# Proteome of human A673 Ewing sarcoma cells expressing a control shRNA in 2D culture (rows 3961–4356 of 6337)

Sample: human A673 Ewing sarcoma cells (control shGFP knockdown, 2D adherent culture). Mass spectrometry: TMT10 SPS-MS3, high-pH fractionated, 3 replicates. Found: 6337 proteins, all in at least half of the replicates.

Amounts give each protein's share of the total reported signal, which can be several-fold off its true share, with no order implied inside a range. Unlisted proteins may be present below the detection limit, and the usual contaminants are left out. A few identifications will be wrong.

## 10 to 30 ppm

| gene name | name |
| --- | --- |
| ABCC5 | ATP-binding cassette sub-family C member 5 |
| ABHD14B | Putative protein-lysine deacylase ABHD14B |
| ACOX3 | Peroxisomal acyl-coenzyme A oxidase 3 |
| ACTR8 | Actin-related protein 8 |
| ACVR1 | Activin receptor type-1 |
| ADAM17 | Disintegrin and metalloproteinase domain-containing protein 17 |
| ADGRE5 | Adhesion G protein-coupled receptor E5 |
| ADRB3 | Beta-3 adrenergic receptor |
| AGAP3 | Arf-GAP with GTPase, ANK repeat and PH domain-containing protein 3 |
| AGO1 | Protein argonaute-1 |
| AGO3 | Protein argonaute-3 |
| AGPAT4 | 1-acyl-sn-glycerol-3-phosphate acyltransferase delta |
| AHCYL2 | Adenosylhomocysteinase 3 |
| AKAP13 | A-kinase anchor protein 13 |
| AKAP8L | A-kinase anchor protein 8-like |
| ALAS1 | 5-aminolevulinate synthase, non-specific, mitochondrial |
| ALG3 | Dol-P-Man:Man(5)GlcNAc(2)-PP-Dol alpha-1,3-mannosyltransferase |
| ANK2 | Ankyrin-2 |
| ANO10 | Anoctamin-10 |
| APPL1 | DCC-interacting protein 13-alpha |
| ARFRP1 | ADP-ribosylation factor-related protein 1 |
| ARHGEF10 | Rho guanine nucleotide exchange factor 10 |
| ARHGEF12 | Rho guanine nucleotide exchange factor 12 |
| ARHGEF7 | Rho guanine nucleotide exchange factor 7 |
| ARID1B | AT-rich interactive domain-containing protein 1B |
| ARLN | Sarcoplasmic/endoplasmic reticulum calcium ATPase regulator ARLN |
| ARMH3 | Armadillo-like helical domain-containing protein 3 |
| ASF1B | Histone chaperone ASF1B |
| ATAD2B | ATPase family AAA domain-containing protein 2B |
| ATF7IP | Activating transcription factor 7-interacting protein 1 |
| ATG13 | Autophagy-related protein 13 |
| ATG2B | Autophagy-related protein 2 homolog B |
| ATG5 | Autophagy protein 5 |
| ATOX1 | Copper transport protein ATOX1 |
| ATP11B | Phospholipid-transporting ATPase IF |
| ATR | Serine/threonine-protein kinase ATR |
| ATRAID | All-trans retinoic acid-induced differentiation factor |
| ATXN7L3B | Ataxin-7-like protein 3B |
| B3GALT6 | Beta-1,3-galactosyltransferase 6 |
| BACC1 | BPTF-associated chromatin complex component 1 |
| BRCA2 | Breast cancer type 2 susceptibility protein |
| CACHD1 | VWFA and cache domain-containing protein 1 |
| CALCOCO2 | Calcium-binding and coiled-coil domain-containing protein 2 |
| CAMK2D | Calcium/calmodulin-dependent protein kinase type II subunit delta |
| CAPN7 | Calpain-7 |
| CARNMT1 | Carnosine N-methyltransferase |
| CAST | Calpastatin |
| CCDC90B | Coiled-coil domain-containing protein 90B, mitochondrial |
| CCNL1 | Cyclin-L1 |
| CD99L2 | CD99 antigen-like protein 2 |
| CENPH | Centromere protein H |
| CEPT1 | Choline/ethanolaminephosphotransferase 1 |
| CHAC2 | Glutathione-specific gamma-glutamylcyclotransferase 2 |
| CHAF1A | Chromatin assembly factor 1 subunit A |
| CHCHD4 | Mitochondrial intermembrane space import and assembly protein 40 |
| CHLSN | Protein cholesin |
| CHMP3 | Charged multivesicular body protein 3 |
| CHMP4A | Charged multivesicular body protein 4a |
| CIR1 | Corepressor interacting with RBPJ 1 |
| CLK1 | Dual specificity protein kinase CLK1 |
| CLK4 | Dual specificity protein kinase CLK4 |
| CLN6 | Ceroid-lipofuscinosis neuronal protein 6 |
| CLTB | Clathrin light chain B |
| CMTM3 | CKLF-like MARVEL transmembrane domain-containing protein 3 |
| COA6 | Cytochrome c oxidase assembly factor 6 homolog |
| COA7 | Cytochrome c oxidase assembly factor 7 |
| COLGALT2 | Procollagen galactosyltransferase 2 |
| COMMD1 | COMM domain-containing protein 1 |
| COMMD8 | COMM domain-containing protein 8 |
| COPS8 | COP9 signalosome complex subunit 8 |
| COQ5 | 2-methoxy-6-polyprenyl-1,4-benzoquinol methylase, mitochondrial |
| COX7A2L | Cytochrome c oxidase subunit 7A2-like, mitochondrial |
| CRELD1 | Protein disulfide isomerase CRELD1 |
| CWC15 | Spliceosome-associated protein CWC15 homolog |
| CWC27 | Spliceosome-associated protein CWC27 homolog |
| CWF19L2 | CWF19-like protein 2 |
| DCTN6 | Dynactin subunit 6 |
| DDX11 | ATP-dependent DNA helicase DDX11 |
| DHTKD1 | 2-oxoadipate dehydrogenase complex component E1 |
| DHX32 | Putative pre-mRNA-splicing factor ATP-dependent RNA helicase DHX32 |
| DNAI4 | Dynein axonemal intermediate chain 4 |
| DNAJA3 | DnaJ homolog subfamily A member 3, mitochondrial |
| DNAJC16 | DnaJ homolog subfamily C member 16 |
| DOLPP1 | Dolichyldiphosphatase 1 |
| DOP1A | Protein DOP1A |
| DROSHA | Ribonuclease 3 |
| DYNC2I1 | Cytoplasmic dynein 2 intermediate chain 1 |
| DYRK1A | Dual specificity tyrosine-phosphorylation-regulated kinase 1A |
| ECD | Protein ecdysoneless homolog |
| ECE2 | Endothelin-converting enzyme 2 |
| EFR3A | Protein EFR3 homolog A |
| EIF4E2 | Eukaryotic translation initiation factor 4E type 2 |
| EMP3 | Epithelial membrane protein 3 |
| EPHA4 | Ephrin type-A receptor 4 |
| EPN1 | Epsin-1 |
| EPPK1 | Epiplakin |
| ERAL1 | GTPase Era, mitochondrial |
| ERBIN | Erbin |
| FAHD2A | Oxaloacetate tautomerase FAHD2A, mitochondrial |
| FAM107B | Protein FAM107B |
| FAM234B | Protein FAM234B |
| FDXR | NADPH:adrenodoxin oxidoreductase, mitochondrial |
| FLNC | Filamin-C |
| FNBP4 | Formin-binding protein 4 |
| FRK | Tyrosine-protein kinase FRK |
| FTSJ1 | tRNA (cytidine(32)/guanosine(34)-2'-O)-methyltransferase |
| GALM | Galactose mutarotase |
| GAMT | Guanidinoacetate N-methyltransferase |
| GBE1 | 1,4-alpha-glucan-branching enzyme |
| GIGYF2 | GRB10-interacting GYF protein 2 |
| GINS1 | DNA replication complex GINS protein PSF1 |
| GINS3 | DNA replication complex GINS protein PSF3 |
| GLRX | Glutaredoxin-1 |
| GMEB1 | Glucocorticoid modulatory element-binding protein 1 |
| GMPPA | Mannose-1-phosphate guanylyltransferase regulatory subunit alpha |
| GMPPB | Mannose-1-phosphate guanylyltransferase catalytic subunit beta |
| GNAI1 | Guanine nucleotide-binding protein G(i) subunit alpha-1 |
| GOLIM4 | Golgi integral membrane protein 4 |
| GOLT1B | Vesicle transport protein GOT1B |
| GOPC | Golgi-associated PDZ and coiled-coil motif-containing protein |
| GOSR2 | Golgi SNAP receptor complex member 2 |
| GPC4 | Glypican-4 |
| GPSM1 | G-protein-signaling modulator 1 |
| GSTZ1 | Maleylacetoacetate isomerase |
| GTF2E1 | General transcription factor IIE subunit 1 |
| GTF2H4 | General transcription factor IIH subunit 4 |
| HAUS4 | HAUS augmin-like complex subunit 4 |
| HCLS1 | Hematopoietic lineage cell-specific protein |
| HEATR6 | HEAT repeat-containing protein 6 |
| HIKESHI | Protein Hikeshi |
| HMGCR | 3-hydroxy-3-methylglutaryl-coenzyme A reductase |
| HSF1 | Heat shock factor protein 1 |
| HSP90AB2P | Putative heat shock protein HSP 90-beta 2 |
| HSPA2 | Heat shock-related 70 kDa protein 2 |
| HSPB1 | Heat shock protein beta-1 |
| HSPG2 | Basement membrane-specific heparan sulfate proteoglycan core protein |
| HYPK | Huntingtin-interacting protein K |
| ICE2 | Little elongation complex subunit 2 |
| ICMT | Protein-S-isoprenylcysteine O-methyltransferase |
| IFT25 | Intraflagellar transport protein 25 homolog |
| IKBKB | Inhibitor of nuclear factor kappa-B kinase subunit beta |
| ILK | Scaffold protein ILK |
| INPP5F | Phosphatidylinositide phosphatase SAC2 |
| INPP5K | Inositol polyphosphate 5-phosphatase K |
| INTS15 | Integrator complex subunit 15 |
| INTS6 | Integrator complex subunit 6 |
| ITPR2 | Inositol 1,4,5-trisphosphate-gated calcium channel ITPR2 |
| JADE3 | Protein Jade-3 |
| KDM5B | Lysine-specific demethylase 5B |
| KIF3A | Kinesin-like protein KIF3A |
| KLB | Beta-klotho |
| KRIT1 | Krev interaction trapped protein 1 |
| LAGE3 | EKC/KEOPS complex subunit LAGE3 |
| LARP4B | La-related protein 4B |
| LHCGR | Lutropin-choriogonadotropic hormone receptor |
| LIMD2 | LIM domain-containing protein 2 |
| LIN28B | Protein lin-28 homolog B |
| LRP4 | Low-density lipoprotein receptor-related protein 4 |
| LRRC56 | Leucine-rich repeat-containing protein 56 |
| LRRFIP1 | Leucine-rich repeat flightless-interacting protein 1 |
| LSM1 | U6 snRNA-associated Sm-like protein LSm1 |
| LYPLAL1 | Lysophospholipase-like protein 1 |
| MALSU1 | Mitochondrial assembly of ribosomal large subunit protein 1 |
| MAOA | Amine oxidase [flavin-containing] A |
| MAP4K2 | Mitogen-activated protein kinase kinase kinase kinase 2 |
| MARCHF6 | E3 ubiquitin-protein ligase MARCHF6 |
| MARK3 | MAP/microtubule affinity-regulating kinase 3 |
| MCEMP1 | Mast cell-expressed membrane protein 1 |
| MED13 | Mediator of RNA polymerase II transcription subunit 13 |
| MED20 | Mediator of RNA polymerase II transcription subunit 20 |
| METTL15 | 12S rRNA N(4)-cytidine methyltransferase METTL15 |
| MGMT | Methylated-DNA--protein-cysteine methyltransferase |
| MICU2 | Calcium uptake protein 2, mitochondrial |
| MIF4GD | MIF4G domain-containing protein |
| MIS18BP1 | Mis18-binding protein 1 |
| MIX23 | Protein MIX23 |
| MLF2 | Myeloid leukemia factor 2 |
| MLST8 | Target of rapamycin complex subunit LST8 |
| MMADHC | Cobalamin trafficking protein CblD |
| MRPL35 | Large ribosomal subunit protein bL35m |
| MRPL46 | Large ribosomal subunit protein mL46 |
| MRPL58 | Large ribosomal subunit protein mL62 |
| MRPS18A | Large ribosomal subunit protein mL66 |
| MRPS18B | Small ribosomal subunit protein mS40 |
| MRPS34 | Small ribosomal subunit protein mS34 |
| MT-CO1 | Cytochrome c oxidase subunit 1 |
| MTA3 | Metastasis-associated protein MTA3 |
| MTCL3 | Microtubule cross-linking factor 3 |
| MTG1 | Mitochondrial ribosome-associated GTPase 1 |
| MTMR9 | Myotubularin-related protein 9 |
| MTUS1 | Microtubule-associated tumor suppressor 1 |
| MTX3 | Metaxin-3 |
| MUC16 | Mucin-16 |
| MYLK | Myosin light chain kinase, smooth muscle |
| MYO18A | Unconventional myosin-XVIIIa |
| MYO18B | Unconventional myosin-XVIIIb |
| MYO19 | Unconventional myosin-XIX |
| MYO5A | Unconventional myosin-Va |
| MYOM2 | Myomesin-2 |
| NAA20 | N-alpha-acetyltransferase 20 |
| NAA30 | N-alpha-acetyltransferase 30 |
| NAB2 | NGFI-A-binding protein 2 |
| NABP2 | SOSS complex subunit B1 |
| NAGA | Alpha-N-acetylgalactosaminidase |
| NDUFA7 | NADH dehydrogenase [ubiquinone] 1 alpha subcomplex subunit 7 |
| NDUFA8 | NADH dehydrogenase [ubiquinone] 1 alpha subcomplex subunit 8 |
| NDUFS8 | NADH dehydrogenase [ubiquinone] iron-sulfur protein 8, mitochondrial |
| NECTIN3 | Nectin-3 |
| NELFE | Negative elongation factor E |
| NENF | Neudesin |
| NEU1 | Sialidase-1 |
| NFKB2 | Nuclear factor NF-kappa-B p100 subunit |
| NHEJ1 | Non-homologous end-joining factor 1 |
| NIPSNAP3A | Protein NipSnap homolog 3A |
| NOA1 | Nitric oxide-associated protein 1 |
| NOL7 | U3 small nucleolar RNA-associated protein NOL7 |
| NOL8 | Nucleolar protein 8 |
| NOP53 | Ribosome biogenesis protein NOP53 |
| NOS1AP | Carboxyl-terminal PDZ ligand of neuronal nitric oxide synthase protein |
| NRP1 | Neuropilin-1 |
| NSD3 | Histone-lysine N-methyltransferase NSD3 |
| NSMCE1 | Non-structural maintenance of chromosomes element 1 homolog |
| NSMCE3 | Non-structural maintenance of chromosomes element 3 homolog |
| NUCB2 | Nucleobindin-2 |
| NUFIP2 | FMR1-interacting protein NUFIP2 |
| NUSAP1 | Nucleolar and spindle-associated protein 1 |
| OARD1 | ADP-ribose glycohydrolase OARD1 |
| ORC1 | Origin recognition complex subunit 1 |
| ORMDL2 | ORM1-like protein 2 |
| OS9 | Protein OS-9 |
| OTULIN | Ubiquitin thioesterase otulin |
| PASK | PAS domain-containing serine/threonine-protein kinase |
| PATZ1 | POZ-, AT hook-, and zinc finger-containing protein 1 |
| PCBD1 | Pterin-4-alpha-carbinolamine dehydratase |
| PCCA | Propionyl-CoA carboxylase alpha chain, mitochondrial |
| PCIF1 | mRNA (2'-O-methyladenosine-N(6)-)-methyltransferase |
| PDCL | Phosducin-like protein |
| PDE4DIP | Myomegalin |
| PDSS1 | All trans-polyprenyl-diphosphate synthase PDSS1 |
| PDSS2 | All trans-polyprenyl-diphosphate synthase PDSS2 |
| PEX1 | Peroxisomal ATPase PEX1 |
| PEX19 | Peroxisomal biogenesis factor 19 |
| PFKFB2 | 6-phosphofructo-2-kinase/fructose-2,6-bisphosphatase 2 |
| PGM2L1 | Glucose 1,6-bisphosphate synthase |
| PHF14 | PHD finger protein 14 |
| PHKG2 | Phosphorylase b kinase gamma catalytic chain, liver/testis isoform |
| PIGG | GPI ethanolamine phosphate transferase 2, catalytic subunit |
| PIP4P1 | Type 1 phosphatidylinositol 4,5-bisphosphate 4-phosphatase |
| PISD | Phosphatidylserine decarboxylase proenzyme, mitochondrial |
| PKN1 | Serine/threonine-protein kinase N1 |
| PLP2 | Proteolipid protein 2 |
| PNMA2 | Paraneoplastic antigen Ma2 |
| PODXL2 | Podocalyxin-like protein 2 |
| POGLUT2 | Protein O-glucosyltransferase 2 |
| POLR1F | DNA-directed RNA polymerase I subunit RPA43 |
| POLR2C | DNA-directed RNA polymerase II subunit RPB3 |
| POLR3F | DNA-directed RNA polymerase III subunit RPC6 |
| PPM1L | Protein phosphatase 1L |
| PPP1R9B | Neurabin-2 |
| PPP3CB | Serine/threonine-protein phosphatase 2B catalytic subunit beta isoform |
| PRMT7 | Protein arginine N-methyltransferase 7 |
| PTBP3 | Polypyrimidine tract-binding protein 3 |
| PTDSS2 | Phosphatidylserine synthase 2 |
| PUDP | Pseudouridine-5'-phosphatase |
| PURB | Transcriptional regulator protein Pur-beta |
| PYGL | Glycogen phosphorylase, liver form |
| RAB29 | Ras-related protein Rab-7L1 |
| RAB4B | Ras-related protein Rab-4B |
| RABEP1 | Rab GTPase-binding effector protein 1 |
| RALGAPB | Ral GTPase-activating protein subunit beta |
| RANBP9 | Ran-binding protein 9 |
| RBFOX1 | RNA binding protein fox-1 homolog 1 |
| RBM27 | RNA-binding protein 27 |
| RCC1L | RCC1-like G exchanging factor-like protein |
| RHBDD2 | Rhomboid domain-containing protein 2 |
| RHOJ | Rho-related GTP-binding protein RhoJ |
| RIMOC1 | RAB7A-interacting MON1-CCZ1 complex subunit 1 |
| RNF114 | E3 ubiquitin-protein ligase RNF114 |
| RNF185 | E3 ubiquitin-protein ligase RNF185 |
| RPAIN | RPA-interacting protein |
| RPAP1 | RNA polymerase II-associated protein 1 |
| RPL36AL | Ribosomal protein eL42-like |
| RPS6KB1 | Ribosomal protein S6 kinase beta-1 |
| RRP7A | Ribosomal RNA-processing protein 7 homolog A |
| RSBN1 | Lysine-specific demethylase 9 |
| RSL24D1 | Probable ribosome biogenesis protein RLP24 |
| RSPRY1 | RING finger and SPRY domain-containing protein 1 |
| RYR3 | Ryanodine receptor 3 |
| S100A11 | Protein S100-A11 |
| SAMD4B | Protein Smaug homolog 2 |
| SAP30BP | SAP30-binding protein |
| SDF2L1 | Stromal cell-derived factor 2-like protein 1 |
| SECISBP2L | Selenocysteine insertion sequence-binding protein 2-like |
| SEMA4D | Semaphorin-4D |
| SEPTIN8 | Septin-8 |
| SERINC1 | Serine incorporator 1 |
| SETDB1 | Histone-lysine N-methyltransferase SETDB1 |
| SETX | Probable helicase senataxin |
| SH3GLB2 | Endophilin-B2 |
| SLC20A2 | Sodium-dependent phosphate transporter 2 |
| SLC30A5 | Proton-coupled zinc antiporter SLC30A5 |
| SLC35E1 | Solute carrier family 35 member E1 |
| SLC35F6 | Solute carrier family 35 member F6 |
| SLC37A4 | Glucose-6-phosphate exchanger SLC37A4 |
| SLC38A9 | Neutral amino acid transporter 9 |
| SLC5A3 | Sodium/myo-inositol cotransporter |
| SLC6A9 | Sodium- and chloride-dependent glycine transporter 1 |
| SMG6 | Telomerase-binding protein EST1A |
| SMNDC1 | Survival of motor neuron-related-splicing factor 30 |
| SNCA | Alpha-synuclein |
| SNX8 | Sorting nexin-8 |
| SORT1 | Sortilin |
| SPATA13 | Spermatogenesis-associated protein 13 |
| SPOUT1 | 28S rRNA (uridine-N(3))-methyltransferase |
| SPTBN5 | Spectrin beta chain, non-erythrocytic 5 |
| SRA1 | Steroid receptor RNA activator 1 |
| SRBD1 | S1 RNA-binding domain-containing protein 1 |
| SSU72 | RNA polymerase II subunit A C-terminal domain phosphatase SSU72 |
| STARD3NL | STARD3 N-terminal-like protein |
| STEAP3 | Metalloreductase STEAP3 |
| STIM1 | Stromal interaction molecule 1 |
| STUB1 | E3 ubiquitin-protein ligase CHIP |
| SUDS3 | Sin3 histone deacetylase corepressor complex component SDS3 |
| SURF1 | Surfeit locus protein 1 |
| SURF6 | Surfeit locus protein 6 |
| SYNGR2 | Synaptogyrin-2 |
| SYT6 | Synaptotagmin-6 |
| TAF6L | TAF6-like RNA polymerase II p300/CBP-associated factor-associated factor 65 kDa subunit 6L |
| TAOK3 | Serine/threonine-protein kinase TAO3 |
| TARBP1 | tRNA (guanosine(18)-2'-O)-methyltransferase TARBP1 |
| TBC1D17 | TBC1 domain family member 17 |
| TBC1D22A | TBC1 domain family member 22A |
| TBPL1 | TATA box-binding protein-like 1 |
| TDP1 | Tyrosyl-DNA phosphodiesterase 1 |
| TENM3 | Teneurin-3 |
| TENT4B | Terminal nucleotidyltransferase 4B |
| TIMM17A | Mitochondrial import inner membrane translocase subunit Tim17-A |
| TIMM29 | Mitochondrial import inner membrane translocase subunit Tim29 |
| TIMM8A | Mitochondrial import inner membrane translocase subunit Tim8 A |
| TLK1 | Serine/threonine-protein kinase tousled-like 1 |
| TM7SF2 | Delta(14)-sterol reductase TM7SF2 |
| TMED1 | Transmembrane emp24 domain-containing protein 1 |
| TMEM120B | Transmembrane protein 120B |
| TMEM128 | Transmembrane protein 128 |
| TMEM147 | BOS complex subunit TMEM147 |
| TMEM167A | Protein kish-A |
| TMEM168 | Transmembrane protein 168 |
| TMEM181 | Transmembrane protein 181 |
| TMEM222 | Transmembrane protein 222 |
| TMUB1 | Transmembrane and ubiquitin-like domain-containing protein 1 |
| TNKS1BP1 | 182 kDa tankyrase-1-binding protein |
| TOPAZ1 | Protein TOPAZ1 |
| TRAF2 | TNF receptor-associated factor 2 |
| TRAPPC1 | Trafficking protein particle complex subunit 1 |
| TRIM32 | E3 ubiquitin-protein ligase TRIM32 |
| TRIM65 | E3 ubiquitin-protein ligase TRIM65 |
| TRMT2A | tRNA (uracil-5-)-methyltransferase homolog A |
| TRUB1 | Pseudouridylate synthase TRUB1 |
| TSPAN13 | Tetraspanin-13 |
| TTC39C | Tetratricopeptide repeat protein 39C |
| TTF1 | Transcription termination factor 1 |
| TUBB2B | Tubulin beta-2B chain |
| TUT1 | Speckle targeted PIP5K1A-regulated poly(A) polymerase |
| TXN2 | Thioredoxin, mitochondrial |
| TXNDC9 | Thioredoxin domain-containing protein 9 |
| TYW1 | S-adenosyl-L-methionine-dependent tRNA 4-demethylwyosine synthase TYW1 |
| TYW3 | tRNA wybutosine-synthesizing protein 3 homolog |
| UBE2J2 | Ubiquitin-conjugating enzyme E2 J2 |
| UBR3 | E3 ubiquitin-protein ligase UBR3 |
| UHRF2 | E3 ubiquitin-protein ligase UHRF2 |
| UQCRH | Cytochrome b-c1 complex subunit 6, mitochondrial |
| URGCP | Up-regulator of cell proliferation |
| USP1 | Ubiquitin carboxyl-terminal hydrolase 1 |
| USP33 | Ubiquitin carboxyl-terminal hydrolase 33 |
| USP36 | Ubiquitin carboxyl-terminal hydrolase 36 |
| UTP23 | rRNA-processing protein UTP23 homolog |
| VAMP3 | Vesicle-associated membrane protein 3 |
| VPS26C | Vacuolar protein sorting-associated protein 26C |
| VPS39 | Vam6/Vps39-like protein |
| VTI1B | Vesicle transport through interaction with t-SNAREs homolog 1B |
| WDR48 | WD repeat-containing protein 48 |
| WDR54 | WD repeat-containing protein 54 |
| WDR55 | WD repeat-containing protein 55 |
| WDR7 | WD repeat-containing protein 7 |
| WDR74 | WD repeat-containing protein 74 |
| WDR81 | WD repeat-containing protein 81 |
| WIZ | Protein Wiz |
| XPO6 | Exportin-6 |
| ZBTB11 | Zinc finger and BTB domain-containing protein 11 |
| ZCCHC8 | Zinc finger CCHC domain-containing protein 8 |
| ZMIZ2 | Zinc finger MIZ domain-containing protein 2 |
| ZNF106 | Zinc finger protein 106 |
| ZNF384 | Zinc finger protein 384 |
| ZNF518B | Zinc finger protein 518B |
| ZNF709 | Zinc finger protein 709 |
| ZSCAN20 | Zinc finger and SCAN domain-containing protein 20 |